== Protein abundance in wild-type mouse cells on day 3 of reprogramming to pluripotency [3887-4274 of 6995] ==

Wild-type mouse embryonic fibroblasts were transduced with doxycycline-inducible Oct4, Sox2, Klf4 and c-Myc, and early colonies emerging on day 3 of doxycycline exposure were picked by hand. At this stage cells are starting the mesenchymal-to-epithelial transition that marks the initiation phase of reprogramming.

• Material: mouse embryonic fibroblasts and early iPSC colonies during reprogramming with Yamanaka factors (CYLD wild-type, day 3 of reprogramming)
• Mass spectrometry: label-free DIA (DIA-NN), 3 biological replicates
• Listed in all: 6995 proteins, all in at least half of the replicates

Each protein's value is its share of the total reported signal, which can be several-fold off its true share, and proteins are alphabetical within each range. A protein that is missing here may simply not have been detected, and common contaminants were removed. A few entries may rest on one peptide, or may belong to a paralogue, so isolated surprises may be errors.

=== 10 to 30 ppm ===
gene	accession	name
4930522L14Rik	A0A1D5RM15	Zinc finger protein 930
Abcb1a	P21447	ATP-dependent translocase ABCB1
Abhd5	Q9DBL9	1-acylglycerol-3-phosphate O-acyltransferase ABHD5
Abl2	Q4JIM5	Tyrosine-protein kinase ABL2
Abracl	Q4KML4	Costars family protein ABRACL
Acap2	Q6ZQK5	Arf-GAP with coiled-coil, ANK repeat and PH domain-containing protein 2
Acox1	Q9R0H0	Peroxisomal acyl-coenzyme A oxidase 1
Acsf3	Q3URE1	Malonate--CoA ligase ACSF3, mitochondrial
Adam15	O88839	Disintegrin and metalloproteinase domain-containing protein 15
Akr1b10	G5E895	Aldo-keto reductase family 1, member B10 (aldose reductase)
Amacr	O09174	Alpha-methylacyl-CoA racemase
Amdhd2	Q8JZV7	N-acetylglucosamine-6-phosphate deacetylase
Amfr	Q9R049	E3 ubiquitin-protein ligase AMFR
Anapc2	Q8BZQ7	Anaphase-promoting complex subunit 2
Ankle2	Q6P1H6	Ankyrin repeat and LEM domain-containing protein 2
Ap1s1	P61967	AP-1 complex subunit sigma-1A
Ap3m1	Q9JKC8	AP-3 complex subunit mu-1
Apbb1ip	Q8R5A3	Amyloid beta A4 precursor protein-binding family B member 1-interacting protein
Apc	Q61315	Adenomatous polyposis coli protein
Aqp1	Q02013	Aquaporin-1
Arb2a	Q3TNH5	Cotranscriptional regulator ARB2A
Arhgef17	Q80U35	Rho guanine nucleotide exchange factor 17
Arih2	Q9Z1K6	E3 ubiquitin-protein ligase ARIH2
Arl2	Q9D0J4	ADP-ribosylation factor-like protein 2
Asap2	Q7SIG6	Arf-GAP with SH3 domain, ANK repeat and PH domain-containing protein 2
Atg4b	Q8BGE6	Cysteine protease ATG4B
Atg7	Q9D906	Ubiquitin-like modifier-activating enzyme ATG7
Atp2c1	Q80XR2	Calcium-transporting ATPase type 2C member 1
Atrn	Q9WU60	Attractin
Atxn3	Q9CVD2	Ataxin-3
B4galt5	Q9JMK0	Beta-1,4-galactosyltransferase 5
Bag1	Q60739	BAG family molecular chaperone regulator 1
Bag3	Q9JLV1	BAG family molecular chaperone regulator 3
Bag5	Q8CI32	BAG family molecular chaperone regulator 5
Baiap2l1	Q9DBJ3	BAR/IMD domain-containing adapter protein 2-like 1
Bcorl1	A2AQH4	BCL-6 corepressor-like protein 1
Bcs1l	Q9CZP5	Mitochondrial chaperone BCS1
Bet1l	O35153	BET1-like protein
Bles03	Q8VD62	UPF0696 protein C11orf68 homolog
Capn7	Q9R1S8	Calpain-7
Cbr4	Q91VT4	3-oxoacyl-[acyl-carrier-protein] reductase
Ccdc186	Q8C9S4	Coiled-coil domain-containing protein 186
Ccdc59	Q8R2N0	Thyroid transcription factor 1-associated protein 26
Cdc42se1	Q8BHL7	CDC42 small effector protein 1
Cdk2	P97377	Cyclin-dependent kinase 2
Cdr2l	A2A6T1	Cerebellar degeneration-related protein 2-like
Cep170b	Q80U49	Centrosomal protein of 170 kDa protein B
Cfap20	Q8BTU1	Cilia- and flagella-associated protein 20
Chaf1a	Q9QWF0	Chromatin assembly factor 1 subunit A
Chchd7	Q8K2Q5	Coiled-coil-helix-coiled-coil-helix domain-containing protein 7
Chd1l	Q9CXF7	Chromodomain-helicase-DNA-binding protein 1-like
Chid1	Q922Q9	Chitinase domain-containing protein 1
Ciao2b	Q9D187	Cytosolic iron-sulfur assembly component 2B
Cirbp	P60824	Cold-inducible RNA-binding protein
Clasrp	Q8CFC7	CLK4-associating serine/arginine rich protein
Clcc1	Q99LI2	Chloride channel CLIC-like protein 1
Clip2	Q9Z0H8	CAP-Gly domain-containing linker protein 2
Cnot11	Q9CWN7	CCR4-NOT transcription complex subunit 11
Cobll1	Q3UMF0	Cordon-bleu protein-like 1
Cog5	Q8C0L8	Conserved oligomeric Golgi complex subunit 5
Cog7	Q3UM29	Conserved oligomeric Golgi complex subunit 7
Cog8	Q9JJA2	Conserved oligomeric Golgi complex subunit 8
Commd1	Q8K4M5	COMM domain-containing protein 1
Commd4	Q9CQ02	COMM domain-containing protein 4
Copz2	Q9JHH9	Coatomer subunit zeta-2
Cox10	Q8CFY5	Protoheme IX farnesyltransferase, mitochondrial
Cox20	Q9D7J4	Cytochrome c oxidase assembly protein COX20, mitochondrial
Cox7a2l	Q61387	Cytochrome c oxidase subunit 7A2-like, mitochondrial
Cox7b	P56393	Cytochrome c oxidase subunit 7B, mitochondrial
Cpd	O89001	Carboxypeptidase D
Cpm	Q80V42	Carboxypeptidase M
Creld1	Q91XD7	Protein disulfide isomerase Creld1
Ctdnep1	Q3TP92	CTD nuclear envelope phosphatase 1
Cthrc1	Q9D1D6	Collagen triple helix repeat-containing protein 1
Ctu2	Q3U308	Cytoplasmic tRNA 2-thiolation protein 2
Cyth2	P63034	Cytohesin-2
Dcaf7	P61963	DDB1- and CUL4-associated factor 7
Dctn2	Q99KJ8	Dynactin subunit 2
Dcun1d5	Q9CXV9	DCN1-like protein 5
Ddrgk1	Q80WW9	DDRGK domain-containing protein 1
Dennd2b	Q924W7	DENN domain-containing protein 2B
Dffa	O54786	DNA fragmentation factor subunit alpha
Dhcr24	Q8VCH6	Delta(24)-sterol reductase
Dnajb6	O54946	DnaJ homolog subfamily B member 6
Dnajc19	Q9CQV7	Mitochondrial import inner membrane translocase subunit TIM14
Ebag9	Q9D0V7	Receptor-binding cancer antigen expressed on SiSo cells
Ecd	Q9CS74	Protein ecdysoneless homolog
Eif1a	Q60872	Eukaryotic translation initiation factor 1A
Eif2ak3	Q9Z2B5	Eukaryotic translation initiation factor 2-alpha kinase 3
Eipr1	Q8K0G5	EARP and GARP complex-interacting protein 1
Eng	Q63961	Endoglin
Epc2	Q8C0I4	Enhancer of polycomb homolog 2
Eps8	Q08509	Epidermal growth factor receptor kinase substrate 8
Ercc1	P07903	DNA excision repair protein ERCC-1
Ercc2	O08811	General transcription and DNA repair factor IIH helicase subunit XPD
Ercc4	Q9QZD4	DNA repair endonuclease XPF
Ercc5	P35689	DNA excision repair protein ERCC-5
Eri1	Q7TMF2	3'-5' exoribonuclease 1
Exog	Q8C163	Nuclease EXOG, mitochondrial
Exosc4	Q921I9	Exosome complex component RRP41
Exosc9	Q9JHI7	Exosome complex component RRP45
Ezh2	Q61188	Histone-lysine N-methyltransferase EZH2
Fam83g	Q5SWY7	Protein FAM83G
Fam91a1	Q3UVG3	Protein FAM91A1
Fastkd5	Q7TMV3	FAST kinase domain-containing protein 5, mitochondrial
Fbxo3	Q9DC63	F-box only protein 3
Fcho2	Q3UQN2	F-BAR domain only protein 2
Fgd5	Q80UZ0	FYVE, RhoGEF and PH domain-containing protein 5
Fhip2a	Q8CDM8	FHF complex subunit HOOK interacting protein 2A
Fhip2b	Q80YR2	FHF complex subunit HOOK-interacting protein 2B
Fhod1	Q6P9Q4	FH1/FH2 domain-containing protein 1
Fkbp14	P59024	Peptidyl-prolyl cis-trans isomerase FKBP14
Fkbp8	O35465	Peptidyl-prolyl cis-trans isomerase FKBP8
Fntb	Q8K2I1	Protein farnesyltransferase subunit beta
Galnt1	O08912	Polypeptide N-acetylgalactosaminyltransferase 1
Gcfc2	Q8BKT3	Intron Large complex component GCFC2
Gemin8	Q8BHE1	Gem-associated protein 8
Get4	Q9D1H7	Golgi to ER traffic protein 4 homolog
Gja1	P23242	Gap junction alpha-1 protein
Gnpat	P98192	Dihydroxyacetone phosphate acyltransferase
Golph3	Q9CRA5	Golgi phosphoprotein 3
Gpc4	P51655	Glypican-4
Gramd4	Q8CB44	GRAM domain-containing protein 4
Gtf3c4	Q8BMQ2	General transcription factor 3C polypeptide 4
H2-L	P01897	H-2 class I histocompatibility antigen, L-D alpha chain
Hacd2	Q9D3B1	Very-long-chain (3R)-3-hydroxyacyl-CoA dehydratase 2
Hck	P08103	Tyrosine-protein kinase HCK
Hdgfl3	Q9JMG7	Hepatoma-derived growth factor-related protein 3
Heatr5b	Q8C547	HEAT repeat-containing protein 5B
Heatr6	Q6P1G0	HEAT repeat-containing protein 6
Hltf	Q6PCN7	Helicase-like transcription factor
Hnrnph3	D3Z3N4	Heterogeneous nuclear ribonucleoprotein H3
Hras	Q61411	GTPase HRas
Ibtk	Q6ZPR6	Inhibitor of Bruton tyrosine kinase
Igf2	P09535	Insulin-like growth factor 2
Igfbp7	Q61581	Insulin-like growth factor-binding protein 7
Ikbip	Q9DBZ1	Inhibitor of nuclear factor kappa-B kinase-interacting protein
Impa2	Q91UZ5	Inositol monophosphatase 2
Ints2	Q80UK8	Integrator complex subunit 2
Ipo11	Q8K2V6	Importin-11
Irf2bp1	Q8R3Y8	Interferon regulatory factor 2-binding protein 1
Isoc1	Q91V64	Isochorismatase domain-containing protein 1
Itgb5	O70309	Integrin beta-5
Itpk1	Q8BYN3	Inositol-tetrakisphosphate 1-kinase
Kcmf1	Q80UY2	E3 ubiquitin-protein ligase KCMF1
Khdrbs3	Q9R226	KH domain-containing, RNA-binding, signal transduction-associated protein 3
Kif1a/Kif1b	P33173	Kinesin-like protein KIF1A
Klhl22	Q99JN2	Kelch-like protein 22
Krt18/Krt19	P05784	Keratin, type I cytoskeletal 18
Larp1b	F6U5V1	La ribonucleoprotein 1B
Lhfpl2	Q8BGA2	LHFPL tetraspan subfamily member 2 protein
Lias	Q99M04	Lipoyl synthase, mitochondrial
Lipt2	Q9D009	Octanoyl-[acyl-carrier-protein]:protein N-octanoyltransferase LIPT2, mitochondrial
Lmo7	E9PYF4	LIM domain only 7
Lonp2	Q9DBN5	Lon protease homolog 2, peroxisomal
Lrch4	Q921G6	Leucine-rich repeat and calponin homology domain-containing protein 4
Lrrc41	Q8K1C9	Leucine-rich repeat-containing protein 41
Lrrc57	Q9D1G5	Leucine-rich repeat-containing protein 57
Lrrfip2	Q91WK0	Leucine-rich repeat flightless-interacting protein 2
LRWD1	Q8BUI3	Leucine-rich repeat and WD repeat-containing protein 1
Lsm11	Q8BUV6	U7 snRNA-associated Sm-like protein LSm11
Ltb	P41155	Lymphotoxin-beta
Ly75	Q60767	Lymphocyte antigen 75
Lyrm4	Q8K215	LYR motif-containing protein 4
Map3k7	Q62073	Mitogen-activated protein kinase kinase kinase 7
Max	P28574	Protein max
Maz	P56671	Myc-associated zinc finger protein
Mboat7	Q8CHK3	Membrane-bound acylglycerophosphatidylinositol O-acyltransferase MBOAT7
Mcat	Q8R3F5	Malonyl-CoA-acyl carrier protein transacylase, mitochondrial
Mccc1	Q99MR8	Methylcrotonoyl-CoA carboxylase subunit alpha, mitochondrial
Mccc2	Q3ULD5	Methylcrotonoyl-CoA carboxylase beta chain, mitochondrial
Mcts1	Q9DB27	Malignant T-cell-amplified sequence 1
Mdc1	Q5PSV9	Mediator of DNA damage checkpoint protein 1
Med20	Q9R0X0	Mediator of RNA polymerase II transcription subunit 20
Melk	Q61846	Maternal embryonic leucine zipper kinase
Mettl6	Q8BVH9	tRNA N(3)-cytidine methyltransferase METTL6
Mff	Q6PCP5	Mitochondrial fission factor
Mia2	Q91ZV0	Melanoma inhibitory activity protein 2
Minpp1	Q9Z2L6	Multiple inositol polyphosphate phosphatase 1
Mis18bp1	Q80WQ8	Mis18-binding protein 1
Misp	Q9D279	Mitotic interactor and substrate of PLK1
Mllt10	O54826	Protein AF-10
Mocs1	Q5RKZ7	Molybdenum cofactor biosynthesis protein 1
Mogs	Q80UM7	Mannosyl-oligosaccharide glucosidase
Mon2	Q80TL7	Protein MON2 homolog
Morc3	F7BJB9	MORC family CW-type zinc finger protein 3
Morf4l2	Q9R0Q4	Mortality factor 4-like protein 2
Mrm3	Q5ND52	rRNA methyltransferase 3, mitochondrial
Mrpl17	Q9D8P4	Large ribosomal subunit protein bL17m
Mrpl18	Q9CQL5	Large ribosomal subunit protein uL18m
Mrpl23	O35972	Large ribosomal subunit protein uL23m
Mrpl51	Q9CPY1	Large ribosomal subunit protein mL51
Mrpl54	Q9CPW3	Large ribosomal subunit protein mL54
Mrps2	Q924T2	Small ribosomal subunit protein uS2m
Mrtfb	P59759	Myocardin-related transcription factor B
Mtnd4	P03911	NADH-ubiquinone oxidoreductase chain 4
Mtrf1l	Q8BJU9	Peptide chain release factor 1-like, mitochondrial
Mtus2	Q3UHD3	Microtubule-associated tumor suppressor candidate 2 homolog
Myd88	P22366	Myeloid differentiation primary response protein MyD88
Myl9	Q9CQ19	Myosin regulatory light polypeptide 9
Nab1	Q61122	NGFI-A-binding protein 1
Nadk	P58058	NAD kinase
Naprt	Q8CC86	Nicotinate phosphoribosyltransferase
Naxd	Q9CZ42	ATP-dependent (S)-NAD(P)H-hydrate dehydratase
Nbeal2	Q6ZQA0	Neurobeachin-like protein 2
Ncapd3	Q6ZQK0	Condensin-2 complex subunit D3
Ndel1	Q9ERR1	Nuclear distribution protein nudE-like 1
Ndufa6	Q9CQZ5	NADH dehydrogenase [ubiquinone] 1 alpha subcomplex subunit 6
Ndufaf5	A2APY7	Arginine-hydroxylase NDUFAF5, mitochondrial
Ndufaf7	Q9CWG8	Protein arginine methyltransferase NDUFAF7, mitochondrial
Ndufb6	Q3UIU2	NADH dehydrogenase [ubiquinone] 1 beta subcomplex subunit 6
Necap1	Q9CR95	Adaptin ear-binding coat-associated protein 1
Nek7	Q9ES74	Serine/threonine-protein kinase Nek7
Nelfb	Q8C4Y3	Negative elongation factor B
Neu1	O35657	Sialidase-1
Nfic	P70255	Nuclear factor 1 C-type
Nfkbib	Q60778	NF-kappa-B inhibitor beta
Nid2	O88322	Nidogen-2
Nle1	Q8VEJ4	Notchless protein homolog 1
Nme4	Q9WV84	Nucleoside diphosphate kinase, mitochondrial
Nsd2	Q8BVE8	Histone-lysine N-methyltransferase NSD2
Ntmt1	Q8R2U4	N-terminal Xaa-Pro-Lys N-methyltransferase 1
Ntpcr	Q9CQA9	Cancer-related nucleoside-triphosphatase homolog
Nufip1	Q9QXX8	FMR1-interacting protein NUFIP1
Numb	Q9QZS3	Protein numb homolog
Orc4	O88708	Origin recognition complex subunit 4
Osbpl6/Osbpl3	Q8BXR9	Oxysterol-binding protein-related protein 6
Oxsm	Q9D404	3-oxoacyl-[acyl-carrier-protein] synthase, mitochondrial
Pald1	P70261	Paladin
Parp3	Q3ULW8	Protein mono-ADP-ribosyltransferase PARP3
Pbdc1	Q9D0B6	Protein PBDC1
Pc	Q05920	Pyruvate carboxylase, mitochondrial
Pcdhga10	Q6DD96	Protocadherin gamma subfamily A, 7
Pclaf	Q9CQX4	PCNA-associated factor
Pcyt1a	P49586	Choline-phosphate cytidylyltransferase A
Pdk3	Q922H2	[Pyruvate dehydrogenase (acetyl-transferring)] kinase isozyme 3, mitochondrial
Pdp1	Q3UV70	[Pyruvate dehydrogenase [acetyl-transferring]]-phosphatase 1, mitochondrial
Pfdn6	Q03958	Prefoldin subunit 6
Pfkm	P47857	ATP-dependent 6-phosphofructokinase, muscle type
Phrf1	A6H619	PHD and RING finger domain-containing protein 1
Pi4k2b	Q8CBQ5	Phosphatidylinositol 4-kinase type 2-beta
Pip4k2a/Pip4k2b	O70172	Phosphatidylinositol 5-phosphate 4-kinase type-2 alpha
Pir	Q9D711	Pirin
Pkp3	Q9QY23	Plakophilin-3
Plekhf1	Q3TB82	Pleckstrin homology domain-containing family F member 1
Plekho1	Q9JIY0	Pleckstrin homology domain-containing family O member 1
Plpp1	Q61469	Phospholipid phosphatase 1
Plpp3	Q99JY8	Phospholipid phosphatase 3
Pofut2	Q8VHI3	GDP-fucose protein O-fucosyltransferase 2
Pold1	P52431	DNA polymerase delta catalytic subunit
Polr1f	Q78WZ7	DNA-directed RNA polymerase I subunit RPA43
Ppip5k2	Q6ZQB6	Inositol hexakisphosphate and diphosphoinositol-pentakisphosphate kinase 2
Ppl	Q9R269	Periplakin
Ppm1f	Q8CGA0	Protein phosphatase 1F
Ppp2r2d	Q925E7	Serine/threonine-protein phosphatase 2A 55 kDa regulatory subunit B delta isoform
Ppp3ca	P63328	Protein phosphatase 3 catalytic subunit alpha
Ppp4r3b	Q922R5	Serine/threonine-protein phosphatase 4 regulatory subunit 3B
Preb	Q9WUQ2	Guanine nucleotide-exchange factor SEC12
Prickle2	Q80Y24	Prickle-like protein 2
Prkacb	P68181	cAMP-dependent protein kinase catalytic subunit beta
Prpf39	Q8K2Z2	Pre-mRNA-processing factor 39
Psme3ip1	Q91WE2	PSME3-interacting protein
Ptk2b	Q9QVP9	Protein-tyrosine kinase 2-beta
Ptp4a2	O70274	Protein tyrosine phosphatase type IVA 2
Ptprg	Q05909	Receptor-type tyrosine-protein phosphatase gamma
Ptprz1	B9EKR1	Receptor-type tyrosine-protein phosphatase zeta
Pwwp3a	Q6DID5	PWWP domain-containing DNA repair factor 3A
Pycard	Q9EPB4	Apoptosis-associated speck-like protein containing a CARD
Q5XFZ0	Q5XFZ0	UPF0711 protein C18orf21 homolog
Q9CQ90	Q9CQ90	Uncharacterized protein C9orf85 homolog
Rad1	Q9QWZ1	Cell cycle checkpoint protein RAD1
Rad18	Q9QXK2	E3 ubiquitin-protein ligase RAD18
Ralbp1	Q62172	RalA-binding protein 1
Rapgef6	Q5NCJ1	Rap guanine nucleotide exchange factor (GEF) 6
Rbbp5	Q8BX09	Retinoblastoma-binding protein 5
Rbck1	Q9WUB0	RanBP-type and C3HC4-type zinc finger-containing protein 1
Rbm42	Q91V81	RNA-binding protein 42
Rcbtb1/Rcbtb2	Q6NXM2	RCC1 and BTB domain-containing protein 1
Rcc1l	Q9CYF5	RCC1-like G exchanging factor-like protein
Rdh13	Q8CEE7	Retinol dehydrogenase 13
Reps1	O54916	RalBP1-associated Eps domain-containing protein 1
Rlf	A2A7F4	Rearranged L-myc fusion sequence
Rpp21	Q8R040	Ribonuclease P protein subunit p21
Rpusd2	Q149F1	Pseudouridylate synthase RPUSD2
Rpusd3	Q14AI6	Mitochondrial mRNA pseudouridine synthase Rpusd3
Rrn3	B2RS91	RNA polymerase I-specific transcription initiation factor RRN3
Rrp36	Q3UFY0	Ribosomal RNA processing protein 36 homolog
Rsf1	E9PWW9	Remodeling and spacing factor 1
Rtf2	Q99K95	Replication termination factor 2
Rufy3	Q9D394	Protein RUFY3
Rusf1	Q91W34	RUS family member 1
Sap30	O88574	Histone deacetylase complex subunit SAP30
Scaf4	Q7TSH6	SR-related and CTD-associated factor 4
Sdc1	P18828	Syndecan-1
Sdhd	Q9CXV1	Succinate dehydrogenase [ubiquinone] cytochrome b small subunit, mitochondrial
Sec24a	Q3U2P1	Protein transport protein Sec24A
Sec61a2	Q9JLR1	Protein transport protein Sec61 subunit alpha isoform 2
Selenow	P63300	Selenoprotein W
Septin8	Q8CHH9	Septin-8
Sestd1	Q80UK0	SEC14 domain and spectrin repeat-containing protein 1
Setd1a	E9PYH6	Histone-lysine N-methyltransferase SETD1A
Sh3bp4	Q921I6	SH3 domain-binding protein 4
Sh3d19	Q91X43	SH3 domain-containing protein 19
Sik3	Q6P4S6	Serine/threonine-protein kinase SIK3
Sil1	Q9EPK6	Nucleotide exchange factor SIL1
Sipa1	P46062	Signal-induced proliferation-associated protein 1
Slbp	P97440	Histone RNA hairpin-binding protein
Slc25a15	Q9WVD5	Mitochondrial ornithine transporter 1
Slc30a1	Q60738	Proton-coupled zinc antiporter SLC30A1
Slc38a10	Q5I012	Solute carrier family 38 member 10
Slc5a3	Q9JKZ2	Sodium/myo-inositol cotransporter
Slc9a1	Q61165	Sodium/hydrogen exchanger 1
Slco2a1	Q9EPT5	Solute carrier organic anion transporter family member 2A1
Slx9	P58468	Ribosome biogenesis protein SLX9 homolog
Smc5	Q8CG46	Structural maintenance of chromosomes protein 5
Smg8	Q8VE18	Nonsense-mediated mRNA decay factor SMG8
Smn1	P97801	Survival motor neuron protein
Smurf1	Q9CUN6	E3 ubiquitin-protein ligase SMURF1
Snap47	Q8R570	Synaptosomal-associated protein 47
Snx16	Q8C080	Sorting nexin-16
Sp1	O89090	Transcription factor Sp1
Specc1l	Q2KN98	Cytospin-A
Spg21	Q9CQC8	Maspardin
Sppl2a	Q9JJF9	Signal peptide peptidase-like 2A
Stag1	Q9D3E6	Cohesin subunit SA-1
Stk16	O88697	Serine/threonine-protein kinase 16
Stk3/Stk4	Q9JI10	Serine/threonine-protein kinase 3
Stk38	Q91VJ4	Serine/threonine-protein kinase 38
Stn1	Q8K2X3	CST complex subunit STN1
Strada	Q3UUJ4	STE20-related kinase adapter protein alpha
Strn3	Q9ERG2	Striatin-3
Stx5	Q8K1E0	Syntaxin-5
Stxbp3	Q60770	Syntaxin-binding protein 3
Syvn1	Q9DBY1	E3 ubiquitin-protein ligase synoviolin
Tbl2	Q9R099	Transducin beta-like protein 2
Tbp	P29037	TATA-box-binding protein
Tbpl1	P62340	TATA box-binding protein-like 1
Tet2	Q4JK59	Methylcytosine dioxygenase TET2
Tex30	Q3TUU5	Testis-expressed protein 30
Thap11	Q9JJD0	THAP domain-containing protein 11
Thg1l	Q9CY52	Probable tRNA(His) guanylyltransferase
Thoc5	Q8BKT7	THO complex subunit 5 homolog
Thumpd3	P97770	tRNA (guanine(6)-N(2))-methyltransferase THUMP3
Timp3	P39876	Metalloproteinase inhibitor 3
Tm9sf1	Q9DBU0	Transmembrane 9 superfamily member 1
Tmc6	Q7TN60	Transmembrane channel-like protein 6
Tmem160	Q9D938	Transmembrane protein 160
Tmem221	Q8K071	Transmembrane protein 221
Tmem222	Q8BVA2	Transmembrane protein 222
Tmem245	B1AZA5	Transmembrane protein 245
Tmem41b	Q8K1A5	Transmembrane protein 41B
Tmem63b	Q3TWI9	Mechanosensitive cation channel TMEM63B
Tnrc6b	Q8BKI2	Trinucleotide repeat-containing gene 6B protein
Tom1	O88746	Target of Myb1 membrane trafficking protein
Tpmt	O55060	Thiopurine S-methyltransferase
Tprg1l	Q9DBS2	Tumor protein p63-regulated gene 1-like protein
Tpst2	O88856	Protein-tyrosine sulfotransferase 2
Trmt1	Q3TX08	tRNA (guanine(26)-N(2))-dimethyltransferase
Trub2	Q91WG3	Pseudouridylate synthase TRUB2, mitochondrial
Tsen2	Q6P7W5	tRNA-splicing endonuclease subunit Sen2
Ttc5	Q99LG4	Tetratricopeptide repeat protein 5
Txndc9	Q9CQ79	Thioredoxin domain-containing protein 9
Ube2q1	Q7TSS2	Ubiquitin-conjugating enzyme E2 Q1
Ube2q2	Q8K2Z8	Ubiquitin-conjugating enzyme E2 Q2
Ube4a	E9Q735	Ubiquitin conjugation factor E4 A
Ubqln1	Q8R317	Ubiquilin-1
Uevld	Q3U1V6	Ubiquitin-conjugating enzyme E2 variant 3
Unc119b	Q8C4B4	Protein unc-119 homolog B
Uqcc1	Q9CWU6	Ubiquinol-cytochrome c reductase complex assembly factor 1
Uqcc5	Q8C1Q6	Ubiquinol-cytochrome c reductase complex assembly factor 5
Urah	Q9CRB3	5-hydroxyisourate hydrolase
Utp23	Q9CX11	rRNA-processing protein UTP23 homolog
Vps33a	Q9D2N9	Vacuolar protein sorting-associated protein 33A
Vps45	P97390	Vacuolar protein sorting-associated protein 45
Vps4a	Q8VEJ9	Vacuolar protein sorting-associated protein 4A
Wdr53	Q9DB94	WD repeat-containing protein 53
Wdr70	Q3TWF6	WD repeat-containing protein 70
Wiz	O88286	Protein Wiz
Wls	Q6DID7	Protein wntless homolog
Wwc2	Q6NXJ0	Protein WWC2
Yipf5	Q9EQQ2	Protein YIPF5
Ylpm1	Q9R0I7	YLP motif-containing protein 1
Zcchc9	Q8R1J3	Zinc finger CCHC domain-containing protein 9
Zdhhc21	Q9D270	Palmitoyltransferase ZDHHC21
Zfp217	Q3U0X6	Zinc finger protein 217
Znf451	Q8C0P7	E3 SUMO-protein ligase ZNF451
Znf771	Q8BJ90	Zinc finger protein 771
Zyg11b	Q3UFS0	Protein zyg-11 homolog B